Title: Proteins of an organelle-enriched fraction from thirteen-lined ground squirrel quadriceps muscle across the hibernation season

Thirteen-lined ground squirrels hibernate for months in bouts of near-freezing torpor broken by brief normothermic arousals, yet their skeletal muscle resists the wasting that inactivity normally causes. Quadriceps was collected at five seasonal time points, from autumn activity through torpor and arousal to spring activity, and pooled here. Membrane organelles were enriched by differential centrifugation with a high-salt (0.6 M KCl) step meant to strip contractile proteins, then analysed by label-free LC-MS/MS.

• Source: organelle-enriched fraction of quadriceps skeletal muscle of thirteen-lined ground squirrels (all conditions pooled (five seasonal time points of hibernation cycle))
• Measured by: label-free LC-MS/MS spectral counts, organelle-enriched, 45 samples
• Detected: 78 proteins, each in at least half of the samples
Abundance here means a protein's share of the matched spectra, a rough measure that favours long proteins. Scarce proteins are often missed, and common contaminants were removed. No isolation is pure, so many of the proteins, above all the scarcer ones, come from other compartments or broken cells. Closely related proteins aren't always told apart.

1. ATP2A1 (Calcium-transporting ATPase) [A0A287D504] | 170000 ppm
2. CKM (creatine kinase) [I3MHI9] | 44000 ppm
3. Atp5f1b (ATP synthase subunit beta) [I3MLV3] | 40000 ppm
4. ATP5F1A (ATP synthase subunit alpha) [A0A287D7R5] | 37000 ppm
5. SLC25A4 (ADP/ATP translocase) [I3N476] | 35000 ppm
6. Srl (Sarcalumenin) [A0A287DEJ7] | 32000 ppm
7. ALDOA (Fructose-bisphosphate aldolase) [A0A287D688] | 31000 ppm
8. ENO3 (phosphopyruvate hydratase) [I3LX49] | 31000 ppm
9. Gapdh (Glyceraldehyde-3-phosphate dehydrogenase) [A0A287D887] | 26000 ppm
10. PKM (Pyruvate kinase) [I3MB56] | 23000 ppm
11. TPI1 (Triosephosphate isomerase) [I3N8X9] | 22000 ppm
12. SLC25A12 (Solute carrier family 25 member 12) [I3MA99] | 20000 ppm
13. CKMT2 (creatine kinase) [I3LYI3] | 19000 ppm
14. Ldha (L-lactate dehydrogenase) [A0A287DBY6] | 18000 ppm
15. HADHB (Hydroxyacyl-CoA dehydrogenase trifunctional multienzyme complex subunit beta) [I3LYW1] | 18000 ppm
16. HADHA (enoyl-CoA hydratase) [I3LYV4] | 17000 ppm
17. VDAC1 (Voltage dependent anion channel 1) [A0A287D5N4] | 16000 ppm
18. ATP5PO (ATP synthase subunit O, mitochondrial) [I3MC11] | 15000 ppm
19. UQCRC1 (Cytochrome b-c1 complex subunit 1, mitochondrial) [I3MF96] | 15000 ppm
20. PGK1 (Phosphoglycerate kinase) [I3LZI7] | 13000 ppm
21. SLC25A3 (Phosphate carrier protein, mitochondrial) [A0A287CUG9] | 12000 ppm
22. UQCRC2 (Cytochrome b-c1 complex subunit 2, mitochondrial) [I3M0H1] | 11000 ppm
23. Atp5pb (ATP synthase subunit b) [I3MA33] | 11000 ppm
24. ATP5PD (ATP synthase subunit d, mitochondrial) [I3MP88] | 11000 ppm
25. MB (Myoglobin) [I3M6D6] | 10000 ppm
26. NDUFA4 (NDUFA4 mitochondrial complex associated) [A0A287D9K5] | 10000 ppm
27. VDAC2 (Voltage dependent anion channel 2) [A0A287D7I9] | 9100 ppm
28. Atp5mg (ATP synthase subunit) [I3MMU5] | 8700 ppm
29. COX4I1 (Cytochrome c oxidase subunit 4) [I3N5F2] | 8700 ppm
30. MDH1 (Malate dehydrogenase) [A0A287DB36] | 8600 ppm
31. NNT (proton-translocating NAD(P)(+) transhydrogenase) [A0A287DF57] | 8500 ppm
32. PGAM2 (Phosphoglycerate mutase) [I3MBU7] | 8500 ppm
33. FABP3 (Fatty acid-binding protein, heart) [Q99P61] | 8200 ppm
34. NDUFS1 (NADH-ubiquinone oxidoreductase 75 kDa subunit, mitochondrial) [I3MF52] | 8200 ppm
35. CASQ1 (Calsequestrin) [A0A287DBR6] | 8000 ppm
36. HSPA5 (Endoplasmic reticulum chaperone BiP) [Q3S4T7] | 7600 ppm
37. Atp5f1c (ATP synthase F1 subunit gamma) [I3N0V1] | 7500 ppm
38. MDH2 (Malate dehydrogenase) [I3MR22] | 7300 ppm
39. ACSL1 (Long-chain-fatty-acid--CoA ligase) [I3MCT6] | 7100 ppm
40. CPT1B (carnitine O-palmitoyltransferase) [I3MMG4] | 6600 ppm
41. AK1 (Adenylate kinase isoenzyme 1) [A0A287D6D9] | 6000 ppm
42. COX5A (Cytochrome c oxidase subunit 5A, mitochondrial) [A0A287D027] | 5900 ppm
43. MYL1 (Myosin light chain 1) [I3MXZ1] | 5400 ppm
44. CA3 (Carbonic anhydrase) [I3MR08] | 5200 ppm
45. NDUFV2 (NADH dehydrogenase [ubiquinone] flavoprotein 2, mitochondrial) [I3MR78] | 5000 ppm
46. SDHB (Succinate dehydrogenase [ubiquinone] iron-sulfur subunit, mitochondrial) [I3M6D9] | 4800 ppm
47. SLC27A1 (Solute carrier family 27 member 1) [I3N252] | 4600 ppm
48. PHB2 (Prohibitin) [I3N9G0] | 4300 ppm
49. NDUFS3 (NADH dehydrogenase [ubiquinone] iron-sulfur protein 3, mitochondrial) [I3LX23] | 4300 ppm
50. APOA1 (Apolipoprotein A-I) [I3M072] | 4200 ppm
51. RTN4 (Reticulon) [A0A287CYH3] | 4000 ppm
52. CYC1 (Cytochrome c1, heme protein, mitochondrial) [I3M0V6] | 3900 ppm
53. SLC25A11 (Solute carrier family 25 member 11) [I3MGU2] | 3900 ppm
54. SDHA (Succinate dehydrogenase [ubiquinone] flavoprotein subunit, mitochondrial) [I3M2V8] | 3600 ppm
55. UQCRB (Cytochrome b-c1 complex subunit 7) [I3MAU2] | 3600 ppm
56. ATP5F1D (ATP synthase F1 subunit delta) [I3M0U5] | 3300 ppm
57. VDAC3 (Voltage dependent anion channel 3) [A0A287DCB7] | 3200 ppm
58. A0A287CWI2 (Cytochrome c domain-containing protein) | 3100 ppm
59. ACO2 (Aconitate hydratase, mitochondrial) [A0A287D4R1] | 3100 ppm
60. RTN2 (Reticulon) [I3M158] | 3000 ppm
61. ATP2A2 (Calcium-transporting ATPase) [A0A287D7N7] | 3000 ppm
62. RYR1 (Ryanodine receptor 1) [A0A287CVN9] | 2800 ppm
63. ATP5MF (ATP synthase subunit f, mitochondrial) [I3MXM8] | 2800 ppm
64. NDUFA6 (NADH dehydrogenase [ubiquinone] 1 alpha subcomplex subunit 6) [I3MQ68] | 2700 ppm
65. LOC101965209 (Cytochrome c oxidase subunit 5B, mitochondrial) [I3MGG0] | 2700 ppm
66. NDUFA5 (NADH dehydrogenase [ubiquinone] 1 alpha subcomplex subunit 5) [A0A287D399] | 2700 ppm
67. NDUFA7 (NADH dehydrogenase [ubiquinone] 1 alpha subcomplex subunit 7) [I3NCE3] | 2600 ppm
68. ALDOC (Fructose-bisphosphate aldolase) [I3LWU9] | 2500 ppm
69. LOC101972214 (Cytochrome c oxidase subunit) [I3N6P0] | 2400 ppm
70. GPI (Glucose-6-phosphate isomerase) [I3M0P6] | 2400 ppm
71. PYGB (Alpha-1,4 glucan phosphorylase) [I3MMU1] | 2300 ppm
72. NDUFA10 (NADH dehydrogenase [ubiquinone] 1 alpha subcomplex subunit 10, mitochondrial) [I3N5J9] | 2200 ppm
73. NDUFC2 (NADH:ubiquinone oxidoreductase subunit C2) [A0A287DFB6] | 2100 ppm
74. COII (Cytochrome c oxidase subunit 2) [A0A0U2CKU7] | 2000 ppm
75. ATP8 (ATP synthase protein 8) [A0A0U2CJK9] | 2000 ppm
76. COX7A1 (Cytochrome c oxidase subunit 7A1, mitochondrial) [A0A287DBG6] | 1900 ppm
77. P4HB (Protein disulfide-isomerase) [I3NBW9] | 1600 ppm
78. CANX (Calnexin) [I3MLD8] | 1600 ppm

The fast-twitch sarcoplasmic reticulum calcium pump ATP2A1 (SERCA1) leads the list, and the sarcoplasmic reticulum proteins sarcalumenin and calsequestrin are also present. Mitochondrial respiratory-chain, ATP synthase and fatty-acid oxidation proteins make up much of the rest. Soluble glycolytic enzymes and creatine kinase also carried over into the pellet. Values are each protein's share of spectra in the fraction, not absolute amounts.